Homo sapiens PELI1 E3 ubiquitin-protein ligase pellino homolog 1 [Q96FA3]

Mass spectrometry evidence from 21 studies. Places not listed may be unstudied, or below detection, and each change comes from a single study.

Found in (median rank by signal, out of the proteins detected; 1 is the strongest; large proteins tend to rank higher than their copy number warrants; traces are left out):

MD55A3 cells; #1600 of 7700 (1 study)
germinal vesicle oocytes; #2500 of 6000 (1 study)
skin; #2300 of 3400 (1 study)
KCNR cells; #3900 of 8700 (1 study)
Mast97 cells; #3900 of 8700 (1 study)
MAST109 cells; #3900 of 8700 (1 study)
SEM cells; #5500 of 8100 (1 study)
SK-MEL-28 cells; #6400 of 11000 (1 study)

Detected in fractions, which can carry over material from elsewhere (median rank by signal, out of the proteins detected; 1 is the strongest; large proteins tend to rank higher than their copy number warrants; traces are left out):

amniotic fluid, extracellular vesicles; #990 of 3400 (1 study)

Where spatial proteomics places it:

cytosol (UniProt gives chromosome); NCI-H2009 cells

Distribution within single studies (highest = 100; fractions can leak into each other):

CAL-51 cells 100, HCC1143 cells 71, MDA-MB-157 cells 66, BT-20 cells 54, down to HCC1419 cells 37
MN-60 cells 100, TANOUE cells 58, CCRF-SB cells 56, MOLT-3 cells 54, down to MOLT-13 cells 27

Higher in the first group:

extracellular vesicles isolated from human amniotic fluid | term vs second trimester gestation | 3x (n=6)
H9 human embryonic stem cells differentiating into induced neurons by NGN2 induction | day 2 vs day 0 of neuronal differentiation | 1.4x (n=2)
H9 human embryonic stem cells differentiating into induced neurons by NGN2 induction | day 4 vs day 0 of neuronal differentiation | 1.4x (n=2)
H9 human embryonic stem cells differentiating into induced neurons by NGN2 induction | day 6 vs day 0 of neuronal differentiation | 1.6x (n=2)
H9 human embryonic stem cells differentiating into induced neurons by NGN2 induction | day 8 vs day 0 of neuronal differentiation | 1.6x (n=2)
H9 human embryonic stem cells differentiating into induced neurons by NGN2 induction | day 10 vs day 0 of neuronal differentiation | 1.4x (n=2)
human iPSC-derived macrophages (KOLF2 line) differentiated in culture | LPS (6 h) vs unstimulated | 2.9x (n=3)
human Ff-I01 iPSCs differentiated into hepatocyte-like cells in 2D culture | day 4 of differentiation vs day 0 iPSCs | 1.8x (n=2)
human SW1222 colorectal cancer cells | acidic pH 6.4 vs pH 7.4, both in hypoxia | 2.6x (n=3)
human THP-1 monocytic cells | 40 nM bis-HTE-dd-cGAMP for 18 h vs untreated | quantified only in bis-HTE-dd-cGAMP (n=4)

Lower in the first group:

10-week cortical organoids differentiated from human induced pluripotent stem cells vs human induced pluripotent stem cells (UCLiOO017-A-1 line) | cortical organoids (IDMA medium) vs undifferentiated iPSCs | quantified only in iPSC (n=3)
human HEK cells with inducible His-tagged SPG7 | doxycycline-induced SPG7 E409Q vs uninduced (DMSO) | 1.9x (n=5)
small extracellular vesicles from the supernatant of human iPSC-derived astrocytes | JC polyomavirus infection (day 21) vs mock infection | 2.7x (n=4)
small extracellular vesicles from the supernatant of human iPSC-derived astrocytes | JC polyomavirus infection (day 28) vs mock infection | 2.8x (n=4)
small extracellular vesicles from the supernatant of human iPSC-derived astrocytes | TNFα and IL-1β stimulation (14 days) vs unstimulated | 2.1x (n=5)
human iPSC-derived cardiomyocytes | day 60 vs day 5 of maturation, wild type | quantified only in WT day 5 (n=3)
human Ff-I01 iPSCs differentiated into hepatocyte-like cells in 2D culture | day 13 of differentiation vs day 0 iPSCs | 2x (n=3)
human Ff-I01 iPSCs differentiated into hepatocyte-like cells in 2D culture | day 21 of differentiation vs day 0 iPSCs | 1.9x (n=3)
human SW1222 colorectal cancer cells | hypoxia vs normoxia, both at pH 7.4 | 2.2x (n=3)

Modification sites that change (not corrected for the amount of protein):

S293 phosphorylation (Q96FA3): human BL-2 Burkitt lymphoma cells | 30 min anti-IgM stimulation vs unstimulated, both with DMSO solvent | 2.1x higher (n=2)
T262 phosphorylation (Q96FA3): human BL-2 Burkitt lymphoma cells | 30 min anti-IgM stimulation vs unstimulated, both with DMSO solvent | 2.4x higher (n=2)